## Candida albicans HIS1 – ATP phosphoribosyltransferase

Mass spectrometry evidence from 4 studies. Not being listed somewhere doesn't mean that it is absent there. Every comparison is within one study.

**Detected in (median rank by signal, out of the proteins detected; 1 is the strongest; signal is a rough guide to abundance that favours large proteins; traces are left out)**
- cultured cells [rank 320 of 3600 (3 studies, 140 to 370)]
- bone marrow-derived macrophages (Mus musculus with Candida albicans) [rank 1300 of 9300 (1 study)]

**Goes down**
- Candida albicans SC5314 cells | Spider medium vs YNB minimal medium | 2.5-fold (n=4)
- Candida albicans cells | gid4 deletion vs wild type, before copper stress | 2.8-fold (n=3)
- Candida albicans cells | gid4 deletion vs wild type, 15 min copper stress | 2.7-fold (n=3)
- Candida albicans cells | gid4 deletion vs wild type, 60 min copper stress | 2.8-fold (n=2)